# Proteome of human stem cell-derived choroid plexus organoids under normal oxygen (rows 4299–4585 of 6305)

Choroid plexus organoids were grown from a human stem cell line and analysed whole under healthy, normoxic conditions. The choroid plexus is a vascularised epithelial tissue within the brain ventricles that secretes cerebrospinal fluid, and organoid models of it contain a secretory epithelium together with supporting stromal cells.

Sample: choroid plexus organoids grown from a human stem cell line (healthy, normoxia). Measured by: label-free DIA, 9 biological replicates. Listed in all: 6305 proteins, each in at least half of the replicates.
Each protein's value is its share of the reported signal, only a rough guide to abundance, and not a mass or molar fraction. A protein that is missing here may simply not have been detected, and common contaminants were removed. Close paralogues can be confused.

4299. RABGAP1 – Rab GTPase-activating protein 1  8.6 ppm
4300. UBXN2A – UBX domain-containing protein 2A  8.6 ppm
4301. ODR4 – Protein odr-4 homolog  8.6 ppm
4302. ACAD10 – Acyl-CoA dehydrogenase family member 10  8.6 ppm
4303. PLXNA1 – Plexin-A1  8.6 ppm
4304. CEBPB – CCAAT/enhancer-binding protein beta  8.6 ppm
4305. STK10 – Serine/threonine-protein kinase 10  8.6 ppm
4306. HECTD1 – E3 ubiquitin-protein ligase HECTD1  8.6 ppm
4307. KDM4B – Lysine-specific demethylase 4B  8.6 ppm
4308. SYNPO2 – Synaptopodin-2  8.6 ppm
4309. TMEM214 – Transmembrane protein 214  8.6 ppm
4310. VAMP3 – Vesicle-associated membrane protein 3  8.6 ppm
4311. MRPS11 – Small ribosomal subunit protein uS11m  8.6 ppm
4312. NDUFA6 – NADH dehydrogenase [ubiquinone] 1 alpha subcomplex subunit 6  8.6 ppm
4313. SLC30A7 – Zinc transporter 7  8.6 ppm
4314. RUFY1 – RUN and FYVE domain-containing protein 1  8.5 ppm
4315. MTMR11 – Myotubularin-related protein 11  8.5 ppm
4316. AMIGO2 – Amphoterin-induced protein 2  8.5 ppm
4317. PNPLA8 – Calcium-independent phospholipase A2-gamma  8.5 ppm
4318. PHIP – PH-interacting protein  8.5 ppm
4319. PCSK9 – Proprotein convertase subtilisin/kexin type 9  8.5 ppm
4320. MED12L – Mediator of RNA polymerase II transcription subunit 12-like protein  8.5 ppm
4321. BTAF1 – TATA-binding protein-associated factor 172  8.5 ppm
4322. UTP15 – U3 small nucleolar RNA-associated protein 15 homolog  8.5 ppm
4323. GPKOW – G-patch domain and KOW motifs-containing protein  8.5 ppm
4324. UBXN6 – UBX domain-containing protein 6  8.5 ppm
4325. ACTR3B – Actin-related protein 3B  8.5 ppm
4326. IL17RA – Interleukin-17 receptor A  8.5 ppm
4327. ELOA – Elongin-A  8.4 ppm
4328. B4GALNT4 – N-acetyl-beta-glucosaminyl-glycoprotein 4-beta-N-acetylgalactosaminyltransferase 1  8.4 ppm
4329. MID1 – E3 ubiquitin-protein ligase Midline-1  8.4 ppm
4330. ARK2N – Protein ARK2N  8.4 ppm
4331. CSTF2T – Cleavage stimulation factor subunit 2 tau variant  8.4 ppm
4332. PAPOLA – Poly(A) polymerase alpha  8.4 ppm
4333. ITM2C – Integral membrane protein 2C  8.4 ppm
4334. ANTXR1 – Anthrax toxin receptor 1  8.4 ppm
4335. TOX4 – TOX high mobility group box family member 4  8.4 ppm
4336. XRN1 – 5'-3' exoribonuclease 1  8.4 ppm
4337. POLDIP3 – Polymerase delta-interacting protein 3  8.4 ppm
4338. GOLGA1 – Golgin subfamily A member 1  8.4 ppm
4339. ITCH – E3 ubiquitin-protein ligase Itchy homolog  8.4 ppm
4340. NOSIP – Nitric oxide synthase-interacting protein  8.4 ppm
4341. EPS8L1 – Epidermal growth factor receptor kinase substrate 8-like protein 1  8.4 ppm
4342. ARL2BP – ADP-ribosylation factor-like protein 2-binding protein  8.4 ppm
4343. DHX8 – ATP-dependent RNA helicase DHX8  8.4 ppm
4344. CUEDC1 – CUE domain-containing protein 1  8.4 ppm
4345. ZNF609 – Zinc finger protein 609  8.4 ppm
4346. NTPCR – Cancer-related nucleoside-triphosphatase  8.4 ppm
4347. NDUFA10 – NADH dehydrogenase [ubiquinone] 1 alpha subcomplex subunit 10, mitochondrial  8.4 ppm
4348. FBLN5 – Fibulin-5  8.4 ppm
4349. ITGA11 – Integrin alpha-11  8.4 ppm
4350. NSUN4 – 5-cytosine rRNA methyltransferase NSUN4  8.4 ppm
4351. POLR2G – DNA-directed RNA polymerase II subunit RPB7  8.4 ppm
4352. TYMS – Thymidylate synthase  8.4 ppm
4353. EXOC1 – Exocyst complex component 1  8.4 ppm
4354. OGFOD1 – Prolyl 3-hydroxylase OGFOD1  8.4 ppm
4355. PSMF1 – Proteasome inhibitor PI31 subunit  8.3 ppm
4356. GAN – Gigaxonin  8.3 ppm
4357. ELP4 – Elongator complex protein 4  8.3 ppm
4358. SPECC1 – Cytospin-B  8.3 ppm
4359. MAN1A2 – Mannosyl-oligosaccharide 1,2-alpha-mannosidase IB  8.3 ppm
4360. SYTL1 – Synaptotagmin-like protein 1  8.3 ppm
4361. BST1 – ADP-ribosyl cyclase/cyclic ADP-ribose hydrolase 2  8.3 ppm
4362. ATP13A4 – Probable cation-transporting ATPase 13A4  8.3 ppm
4363. ADAM17 – Disintegrin and metalloproteinase domain-containing protein 17  8.3 ppm
4364. NFYB – Nuclear transcription factor Y subunit beta  8.3 ppm
4365. KPNA1 – Importin subunit alpha-5  8.3 ppm
4366. CIB1 – Calcium and integrin-binding protein 1  8.3 ppm
4367. CLIC3 – Chloride intracellular channel protein 3  8.3 ppm
4368. UTP14A – U3 small nucleolar RNA-associated protein 14 homolog A  8.3 ppm
4369. WBP2 – WW domain-binding protein 2  8.3 ppm
4370. BCAS3 – BCAS3 microtubule associated cell migration factor  8.3 ppm
4371. PPP1R21 – Protein phosphatase 1 regulatory subunit 21  8.2 ppm
4372. RNF149 – E3 ubiquitin-protein ligase RNF149  8.2 ppm
4373. NOTCH1 – Neurogenic locus notch homolog protein 1  8.2 ppm
4374. RHPN2 – Rhophilin-2  8.2 ppm
4375. PFKFB3 – 6-phosphofructo-2-kinase/fructose-2,6-bisphosphatase 3  8.2 ppm
4376. PHAX – Phosphorylated adapter RNA export protein  8.2 ppm
4377. MAD1L1 – Mitotic spindle assembly checkpoint protein MAD1  8.2 ppm
4378. CHURC1 – Protein Churchill  8.2 ppm
4379. PDGFD – Platelet-derived growth factor D  8.2 ppm
4380. TRAPPC11 – Trafficking protein particle complex subunit 11  8.2 ppm
4381. GTF2H1 – General transcription factor IIH subunit 1  8.2 ppm
4382. RRP15 – RRP15-like protein  8.2 ppm
4383. POLE3 – DNA polymerase epsilon subunit 3  8.2 ppm
4384. TASP1 – Threonine aspartase 1  8.2 ppm
4385. DPH2 – 2-(3-amino-3-carboxypropyl)histidine synthase subunit 2  8.1 ppm
4386. DAPK1 – Death-associated protein kinase 1  8.1 ppm
4387. PCDHGB4 – Protocadherin gamma-B4  8.1 ppm
4388. RSL24D1 – Probable ribosome biogenesis protein RLP24  8.1 ppm
4389. KMT2D – Histone-lysine N-methyltransferase 2D  8.1 ppm
4390. POLR2M – DNA-directed RNA polymerase II subunit GRINL1A  8.1 ppm
4391. SLC35B2 – Adenosine 3'-phospho 5'-phosphosulfate transporter 1  8.1 ppm
4392. MSRB3 – Methionine-R-sulfoxide reductase B3  8.1 ppm
4393. ZNF687 – Zinc finger protein 687  8.1 ppm
4394. CWC22 – Pre-mRNA-splicing factor CWC22 homolog  8.1 ppm
4395. OSBPL2 – Oxysterol-binding protein-related protein 2  8.1 ppm
4396. TYK2 – Non-receptor tyrosine-protein kinase TYK2  8.1 ppm
4397. FIG4 – Polyphosphoinositide phosphatase  8.1 ppm
4398. TIMP2 – Metalloproteinase inhibitor 2  8.1 ppm
4399. UTP4 – U3 small nucleolar RNA-associated protein 4 homolog  8.1 ppm
4400. PRPF40B – Pre-mRNA-processing factor 40 homolog B  8.1 ppm
4401. CTDP1 – RNA polymerase II subunit A C-terminal domain phosphatase  8.1 ppm
4402. OSBPL8 – Oxysterol-binding protein-related protein 8  8.1 ppm
4403. GFER – FAD-linked sulfhydryl oxidase ALR  8.1 ppm
4404. SDK1 – Protein sidekick-1  8.1 ppm
4405. PRRC2A – Protein PRRC2A  8.1 ppm
4406. SEC11A – Signal peptidase complex catalytic subunit SEC11A  8.1 ppm
4407. C5orf22 – UPF0489 protein C5orf22  8 ppm
4408. NUB1 – NEDD8 ultimate buster 1  8 ppm
4409. TRNT1 – CCA tRNA nucleotidyltransferase 1, mitochondrial  8 ppm
4410. CXXC1 – CXXC-type zinc finger protein 1  8 ppm
4411. WASF3 – Actin-binding protein WASF3  8 ppm
4412. CXADR – Coxsackievirus and adenovirus receptor  8 ppm
4413. EPHB4 – Ephrin type-B receptor 4  8 ppm
4414. FRAS1 – Extracellular matrix organizing protein FRAS1  8 ppm
4415. TSPAN14 – Tetraspanin-14  8 ppm
4416. CELF2 – CUGBP Elav-like family member 2  8 ppm
4417. NDUFS8 – NADH dehydrogenase [ubiquinone] iron-sulfur protein 8, mitochondrial  8 ppm
4418. EIF2B2 – Translation initiation factor eIF2B subunit beta  8 ppm
4419. MACO1 – Macoilin  8 ppm
4420. PTP4A2/PTP4A1 – Protein tyrosine phosphatase type IVA 2  8 ppm
4421. DCAF16 – DDB1- and CUL4-associated factor 16  8 ppm
4422. CISD2 – CDGSH iron-sulfur domain-containing protein 2  8 ppm
4423. NEDD1 – Protein NEDD1  8 ppm
4424. ARHGEF16 – Rho guanine nucleotide exchange factor 16  8 ppm
4425. RAI1 – Retinoic acid-induced protein 1  8 ppm
4426. PANK2 – Pantothenate kinase 2, mitochondrial  8 ppm
4427. MRPL40 – Large ribosomal subunit protein mL40  8 ppm
4428. EXOC2 – Exocyst complex component 2  8 ppm
4429. DPH5 – Diphthine methyl ester synthase  8 ppm
4430. WDR74 – WD repeat-containing protein 74  8 ppm
4431. SPAG7 – Sperm-associated antigen 7  8 ppm
4432. SEC23B – Protein transport protein Sec23B  8 ppm
4433. VRK1 – Serine/threonine-protein kinase VRK1  8 ppm
4434. PRMT2 – Protein arginine N-methyltransferase 2  7.9 ppm
4435. JUND – Transcription factor JunD  7.9 ppm
4436. ITPKC – Inositol-trisphosphate 3-kinase C  7.9 ppm
4437. RAP1A – Ras-related protein Rap-1A  7.9 ppm
4438. ARID1B – AT-rich interactive domain-containing protein 1B  7.9 ppm
4439. GABARAP – Gamma-aminobutyric acid receptor-associated protein  7.9 ppm
4440. MACF1 – Microtubule-actin cross-linking factor 1, isoforms 1/2/3/4/5  7.9 ppm
4441. ANKS4B – Ankyrin repeat and SAM domain-containing protein 4B  7.9 ppm
4442. GPAA1 – GPI-anchor transamidase component GPAA1  7.9 ppm
4443. RBMX2 – RNA-binding motif protein, X-linked 2  7.9 ppm
4444. SCAF1 – Splicing factor, arginine/serine-rich 19  7.9 ppm
4445. CHTOP – Chromatin target of PRMT1 protein  7.9 ppm
4446. FZD2 – Frizzled-2  7.9 ppm
4447. PLAT – Tissue-type plasminogen activator  7.9 ppm
4448. TAMM41 – Phosphatidate cytidylyltransferase, mitochondrial  7.9 ppm
4449. SOWAHC – Ankyrin repeat domain-containing protein SOWAHC  7.8 ppm
4450. TEX10 – Testis-expressed protein 10  7.8 ppm
4451. ADGRG6 – Adhesion G-protein coupled receptor G6  7.8 ppm
4452. NSMAF – Protein FAN  7.8 ppm
4453. JAK1 – Tyrosine-protein kinase JAK1  7.8 ppm
4454. IFT74 – Intraflagellar transport protein 74 homolog  7.8 ppm
4455. ZNF787 – Zinc finger protein 787  7.8 ppm
4456. TRIM38 – E3 ubiquitin-protein ligase TRIM38  7.8 ppm
4457. CTDSPL – CTD small phosphatase-like protein  7.8 ppm
4458. HIRIP3 – HIRA-interacting protein 3  7.8 ppm
4459. PGM5 – Phosphoglucomutase-like protein 5  7.8 ppm
4460. SOAT1 – Sterol O-acyltransferase 1  7.8 ppm
4461. AARS2 – Alanine--tRNA ligase, mitochondrial  7.8 ppm
4462. FAM13A – Protein FAM13A  7.7 ppm
4463. PUM2 – Pumilio homolog 2  7.7 ppm
4464. F10 – Coagulation factor X  7.7 ppm
4465. MSH3 – DNA mismatch repair protein Msh3  7.7 ppm
4466. CACHD1 – VWFA and cache domain-containing protein 1  7.7 ppm
4467. ARMCX3 – Armadillo repeat-containing X-linked protein 3  7.7 ppm
4468. DVL3 – Segment polarity protein dishevelled homolog DVL-3  7.7 ppm
4469. SLC16A10 – Monocarboxylate transporter 10  7.7 ppm
4470. ADAMTS1 – A disintegrin and metalloproteinase with thrombospondin motifs 1  7.7 ppm
4471. ASF1A – Histone chaperone ASF1A  7.7 ppm
4472. ALOX15B – Polyunsaturated fatty acid lipoxygenase ALOX15B  7.7 ppm
4473. PIK3C2A – Phosphatidylinositol 4-phosphate 3-kinase C2 domain-containing subunit alpha  7.7 ppm
4474. TMED2 – Transmembrane emp24 domain-containing protein 2  7.7 ppm
4475. TRADD – Tumor necrosis factor receptor type 1-associated DEATH domain protein  7.7 ppm
4476. COG3 – Conserved oligomeric Golgi complex subunit 3  7.7 ppm
4477. EFR3A – Protein EFR3 homolog A  7.7 ppm
4478. ZFAND3 – AN1-type zinc finger protein 3  7.7 ppm
4479. TMBIM1 – Protein lifeguard 3  7.7 ppm
4480. PHKA2 – Phosphorylase b kinase regulatory subunit alpha, liver isoform  7.7 ppm
4481. YIPF3 – Protein YIPF3  7.7 ppm
4482. NBN – Nibrin  7.7 ppm
4483. EGFL6 – Epidermal growth factor-like protein 6  7.7 ppm
4484. BIRC3/BIRC2 – Baculoviral IAP repeat-containing protein 3  7.7 ppm
4485. BLOC1S1 – Biogenesis of lysosome-related organelles complex 1 subunit 1  7.7 ppm
4486. AGPAT1 – 1-acyl-sn-glycerol-3-phosphate acyltransferase alpha  7.7 ppm
4487. AKAP17A – A-kinase anchor protein 17A  7.7 ppm
4488. TRAPPC12 – Trafficking protein particle complex subunit 12  7.7 ppm
4489. KAT7 – Histone acetyltransferase KAT7  7.7 ppm
4490. DECR2 – Peroxisomal 2,4-dienoyl-CoA reductase [(3E)-enoyl-CoA-producing]  7.7 ppm
4491. UHRF1 – E3 ubiquitin-protein ligase UHRF1  7.7 ppm
4492. AKAP9 – A-kinase anchor protein 9  7.7 ppm
4493. OSBPL11 – Oxysterol-binding protein-related protein 11  7.7 ppm
4494. MGP – Matrix Gla protein  7.7 ppm
4495. ZC2HC1A – Zinc finger C2HC domain-containing protein 1A  7.7 ppm
4496. UBE2L6 – Ubiquitin/ISG15-conjugating enzyme E2 L6  7.7 ppm
4497. NGLY1 – Peptide-N(4)-(N-acetyl-beta-glucosaminyl)asparagine amidase  7.7 ppm
4498. CD36 – Platelet glycoprotein 4  7.7 ppm
4499. CETN2 – Centrin-2  7.6 ppm
4500. CNOT9 – CCR4-NOT transcription complex subunit 9  7.6 ppm
4501. RNF7 – RING-box protein 2  7.6 ppm
4502. GAS6 – Growth arrest-specific protein 6  7.6 ppm
4503. PNKD – Probable thioesterase PNKD  7.6 ppm
4504. DCLK1 – Serine/threonine-protein kinase DCLK1  7.6 ppm
4505. DCTN5 – Dynactin subunit 5  7.6 ppm
4506. GPT2 – Alanine aminotransferase 2  7.6 ppm
4507. PIGT – GPI-anchor transamidase component PIGT  7.6 ppm
4508. PPP1R10 – Serine/threonine-protein phosphatase 1 regulatory subunit 10  7.6 ppm
4509. DHX29 – ATP-dependent RNA helicase DHX29  7.6 ppm
4510. NCOA7 – Nuclear receptor coactivator 7  7.6 ppm
4511. ZER1 – Protein zer-1 homolog  7.6 ppm
4512. PKN2 – Serine/threonine-protein kinase N2  7.6 ppm
4513. SRFBP1 – Serum response factor-binding protein 1  7.6 ppm
4514. WDR46 – WD repeat-containing protein 46  7.6 ppm
4515. STX8 – Syntaxin-8  7.6 ppm
4516. DRG2 – Developmentally-regulated GTP-binding protein 2  7.6 ppm
4517. STX5 – Syntaxin-5  7.6 ppm
4518. BORCS6 – BLOC-1-related complex subunit 6  7.6 ppm
4519. GBF1 – Golgi-specific brefeldin A-resistance guanine nucleotide exchange factor 1  7.6 ppm
4520. RUSF1 – RUS family member 1  7.6 ppm
4521. SMARCD3 – SWI/SNF-related matrix-associated actin-dependent regulator of chromatin subfamily D member 3  7.6 ppm
4522. TBC1D23 – TBC1 domain family member 23  7.5 ppm
4523. CD99L2 – CD99 antigen-like protein 2  7.5 ppm
4524. SPATS2 – Spermatogenesis-associated serine-rich protein 2  7.5 ppm
4525. SSBP2 – Single-stranded DNA-binding protein 2  7.5 ppm
4526. WDR20 – WD repeat-containing protein 20  7.5 ppm
4527. TAOK3 – Serine/threonine-protein kinase TAO3  7.5 ppm
4528. FRA10AC1 – Protein FRA10AC1  7.5 ppm
4529. PJA1 – E3 ubiquitin-protein ligase Praja-1  7.5 ppm
4530. CASC3 – Protein CASC3  7.5 ppm
4531. TENM4 – Teneurin-4  7.5 ppm
4532. ABR – Active breakpoint cluster region-related protein  7.5 ppm
4533. SUSD2 – Sushi domain-containing protein 2  7.5 ppm
4534. B4GAT1 – Beta-1,4-glucuronyltransferase 1  7.5 ppm
4535. NFAT5 – Nuclear factor of activated T-cells 5  7.5 ppm
4536. ALDH3B1 – Aldehyde dehydrogenase family 3 member B1  7.5 ppm
4537. EDEM3 – ER degradation-enhancing alpha-mannosidase-like protein 3  7.5 ppm
4538. EXOSC10 – Exosome complex component 10  7.5 ppm
4539. DDX41 – Probable ATP-dependent RNA helicase DDX41  7.5 ppm
4540. DNAAF5 – Dynein axonemal assembly factor 5  7.5 ppm
4541. GCLM – Glutamate--cysteine ligase regulatory subunit  7.5 ppm
4542. PPFIBP1 – Liprin-beta-1  7.5 ppm
4543. AFTPH – Aftiphilin  7.5 ppm
4544. LSP1 – Lymphocyte-specific protein 1  7.4 ppm
4545. EVL – Ena/VASP-like protein  7.4 ppm
4546. ALG5 – Dolichyl-phosphate beta-glucosyltransferase  7.4 ppm
4547. DOCK7 – Dedicator of cytokinesis protein 7  7.4 ppm
4548. EOGT – EGF domain-specific O-linked N-acetylglucosamine transferase  7.4 ppm
4549. UBAP2 – Ubiquitin-associated protein 2  7.4 ppm
4550. DENND4C – DENN domain-containing protein 4C  7.4 ppm
4551. RNF126 – E3 ubiquitin-protein ligase RNF126  7.4 ppm
4552. BUD13 – BUD13 homolog  7.4 ppm
4553. YARS2 – Tyrosine--tRNA ligase, mitochondrial  7.4 ppm
4554. TPD52L1 – Tumor protein D53  7.4 ppm
4555. OXR1 – Oxidation resistance protein 1  7.4 ppm
4556. FBP2 – Fructose-1,6-bisphosphatase isozyme 2  7.4 ppm
4557. GNG5 – Guanine nucleotide-binding protein G(I)/G(S)/G(O) subunit gamma-5  7.4 ppm
4558. MISP – Mitotic interactor and substrate of PLK1  7.4 ppm
4559. TMED3 – Transmembrane emp24 domain-containing protein 3  7.4 ppm
4560. SYNE2 – Nesprin-2  7.4 ppm
4561. RAB4B – Ras-related protein Rab-4B  7.4 ppm
4562. EPDR1 – Mammalian ependymin-related protein 1  7.4 ppm
4563. MRPL32 – Large ribosomal subunit protein bL32m  7.4 ppm
4564. CTU2 – Cytoplasmic tRNA 2-thiolation protein 2  7.4 ppm
4565. PLXNB1 – Plexin-B1  7.4 ppm
4566. CEACAM1 – Cell adhesion molecule CEACAM1  7.4 ppm
4567. AAGAB – Alpha- and gamma-adaptin-binding protein p34  7.4 ppm
4568. POLR1G – DNA-directed RNA polymerase I subunit RPA34  7.3 ppm
4569. CMPK2 – UMP-CMP kinase 2, mitochondrial  7.3 ppm
4570. PDK3 – [Pyruvate dehydrogenase (acetyl-transferring)] kinase isozyme 3, mitochondrial  7.3 ppm
4571. ABCC4 – ATP-binding cassette sub-family C member 4  7.3 ppm
4572. RNF213 – E3 ubiquitin-protein ligase RNF213  7.3 ppm
4573. ALG11 – GDP-Man:Man(3)GlcNAc(2)-PP-Dol alpha-1,2-mannosyltransferase  7.3 ppm
4574. LOX – Protein-lysine 6-oxidase  7.3 ppm
4575. ATP8B1 – Phospholipid-transporting ATPase IC  7.3 ppm
4576. PAG1 – Phosphoprotein associated with glycosphingolipid-enriched microdomains 1  7.3 ppm
4577. TUFT1 – Tuftelin  7.3 ppm
4578. ABCB7 – Iron-sulfur clusters transporter ABCB7, mitochondrial  7.3 ppm
4579. PPIP5K2 – Inositol hexakisphosphate and diphosphoinositol-pentakisphosphate kinase 2  7.3 ppm
4580. SULF2 – Extracellular sulfatase Sulf-2  7.3 ppm
4581. TRMT1L – tRNA (guanine(27)-N(2))-dimethyltransferase  7.3 ppm
4582. CDK1 – Cyclin-dependent kinase 1  7.3 ppm
4583. PTK2B – Protein-tyrosine kinase 2-beta  7.3 ppm
4584. TMCO1 – Calcium load-activated calcium channel  7.2 ppm
4585. KPNA5/KPNA6 – Importin subunit alpha-6  7.2 ppm